ASC1, Small ribosomal subunit protein RACK1, Saccharomyces cerevisiae

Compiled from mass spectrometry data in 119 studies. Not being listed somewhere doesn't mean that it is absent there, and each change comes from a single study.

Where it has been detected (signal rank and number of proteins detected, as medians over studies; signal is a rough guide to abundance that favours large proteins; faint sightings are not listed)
- cultured cells; rank 55 of 2800 (97 studies, middle half 34 to 98)
- meiotic cells; rank 87 of 2600 (1 study)
- colonies; rank 130 of 2500 (1 study)
- yeast bread (Triticum aestivum with Saccharomyces cerevisiae); rank 270 of 1400 (1 study)

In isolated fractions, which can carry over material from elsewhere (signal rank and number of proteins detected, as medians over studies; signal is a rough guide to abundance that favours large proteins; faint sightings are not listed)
- cultured cells, ribosomes; rank 2 of 1900 (1 study)
- cultured cells, monosome fraction F1; rank 2 of 1000 (1 study)
- cultured cells, polysome fraction F2 (disomes); rank 2 of 920 (1 study)
- cultured cells, polysome fraction F4; rank 2 of 810 (1 study)
- cultured cells, heavy polysome fraction F5; rank 2 of 680 (1 study)
- cultured cells, polysome fraction F3; rank 3 of 840 (1 study)
- cultured cells, size-exclusion fraction 5 (high molecular weight); rank 4 of 610 (1 study)
- cultured cells, size-exclusion fraction 6 (high molecular weight); rank 5 of 580 (1 study)
- cultured cells, soluble fraction; rank 24 of 2200 (4 studies, 12 to 38)
- cultured cells, crude membranes; rank 54 of 3500 (1 study)
- cultured cells, 24,000 g pellet; rank 55 of 3400 (1 study)
- cultured cells, 78,000 g pellet; rank 53 of 2800 (1 study)
- cultured cells, cytosol; rank 51 of 2600 (1 study)
- cultured cells, 12,000 g pellet; rank 62 of 3600 (1 study)
- cultured cells, 1,000 g pellet; rank 69 of 3900 (1 study)
- cultured cells, insoluble fraction; rank 64 of 3000 (2 studies, 59 to 70)
- cultured cells, 6,000 g pellet; rank 75 of 4000 (1 study)
- cultured cells, 3,000 g pellet; rank 94 of 3900 (1 study)
- cultured cells, nucleus; rank 100 of 3400 (2 studies, 84 to 120)
- cultured cells, pellet fraction (high molecular weight complexes); rank 81 of 830 (1 study)
- cultured cells, chromatin; rank 190 of 4300 (2 studies, 170 to 210)
- cultured cells, mitochondria; rank 240 of 2900 (4 studies, 69 to 630)
- cultured cells, vacuoles; rank 230 of 1200 (3 studies, 200 to 450)

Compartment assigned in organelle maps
- ribosome; yeast cells

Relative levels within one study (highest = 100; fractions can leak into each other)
- fractions of cultured cells: crude membranes 100, whole 61, ER membranes, Rtn1 immunoisolation 32, carbonate-washed membranes 9
- fractions of cultured cells: 100 kDa filter retentate 100, 30 kDa filter retentate 42, 50 kDa filter retentate 9
- fractions of cultured cells: 78,000 g pellet 100, 24,000 g pellet 45, cytosol 38, 1,000 g pellet 27, down to 6,000 g pellet 16

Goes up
- nitrogen limitation (C/N 50) vs carbon limitation [Saccharomyces cerevisiae chemostat cultures at dilution rate 0.2 per hour]: 2.5× (n=2)
- 0.45 mM H2O2 (15 min) vs untreated, monosome fraction [sucrose gradient fractions of formaldehyde-crosslinked cytoplasmic extracts from Saccharomyces cerevisiae BY4741 cells]: 5.3× (n=4)
- 10 mM 3-AT (15 min) vs untreated, monosome fraction [sucrose gradient fractions of formaldehyde-crosslinked cytoplasmic extracts from Saccharomyces cerevisiae BY4741 cells]: 5.3× (n=4)
- 2 h recovery vs YPE growth, wild type [Saccharomyces cerevisiae cells]: 1.7× (n=3)

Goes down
- tunicamycin (4 h) vs untreated [wild-type Saccharomyces cerevisiae cells grown in SCD medium]: 1.8× (n=4)
- tunicamycin (4 h) vs untreated, in rpn4 deletion cells [wild-type Saccharomyces cerevisiae cells grown in SCD medium]: 1.6× (n=4)
- 37 °C for 30 min then recovery at 25 °C vs 25 °C [soluble fraction of Saccharomyces cerevisiae cultures]: 1.8× (n=3)
- 42 °C for 30 min then recovery at 25 °C vs 25 °C [soluble fraction of Saccharomyces cerevisiae cultures]: 1.7× (n=3)
- ups1Δ vs wild type [Saccharomyces cerevisiae cells grown in synthetic complete glucose medium]: 1.9× (n=4)
- 8 mM DTT (2 h) vs untreated [whole-cell homogenate of Saccharomyces cerevisiae (strain SSY122) cells grown in SCD medium]: 1.7× (n=3)
- 2 ug/ml tunicamycin (3 h) vs untreated [whole-cell homogenate of Saccharomyces cerevisiae (strain SSY122) cells grown in SCD medium]: 1.8× (n=3)
- ethanol vs glucose as carbon source, wild type [Saccharomyces cerevisiae cells]: 2.1× (n=4)

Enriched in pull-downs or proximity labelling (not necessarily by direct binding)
- Myc-tagged wild-type Stm1 pull-down vs control pull-down [anti-Myc pull-downs from Saccharomyces cerevisiae cells]: 3.3× (n=3)
- Myc-tagged N-terminal deletion Stm1 pull-down vs control pull-down [anti-Myc pull-downs from Saccharomyces cerevisiae cells]: 2.5× (n=3)
- Stm1 pull-down vs GFP control pull-down [anti-c-Myc pull-downs from Saccharomyces cerevisiae cells treated with cycloheximide]: 38× (n=3)
- Stm1 deltaIDR pull-down vs GFP control pull-down [anti-c-Myc pull-downs from Saccharomyces cerevisiae cells treated with cycloheximide]: 31× (n=3)
- Prp43-TAP pull-down vs untagged control pull-down [TAP pull-downs from Saccharomyces cerevisiae BY4741 cells grown in YPD]: 13× (n=4)
- FLAG-tagged Jlp2 pull-down vs HA-tagged Jlp2 control [anti-FLAG pull-downs from Saccharomyces cerevisiae cells]: 5.2× (n=4)

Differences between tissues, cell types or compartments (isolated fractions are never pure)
- pellet vs supernatant fraction, unstressed [high-speed sedimentation fractions of cross-linked lysate of Saccharomyces cerevisiae cells expressing Myc-tagged Tpk3]: 2.5× lower (n=3)
- Elo3-isolated ER membranes vs whole cell lysate [Saccharomyces cerevisiae cells expressing Elo3 bait grown in SCD complete medium]: 12× lower (n=3)
- Rtn1-isolated ER membranes vs whole cell lysate [Saccharomyces cerevisiae cells expressing Rtn1 bait grown in SCD complete medium]: 7.7× lower (n=3)

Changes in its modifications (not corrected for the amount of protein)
- S120 phosphorylation (P38011): starvation vs exponential growth [Saccharomyces cerevisiae BY4741 cells]: 1.9× lower (n=2)
- S166 phosphorylation (P38011): starvation vs exponential growth [Saccharomyces cerevisiae BY4741 cells]: 2.3× lower (n=2)
- T168 phosphorylation (P38011): starvation vs exponential growth [Saccharomyces cerevisiae BY4741 cells]: 2.5× lower (n=2)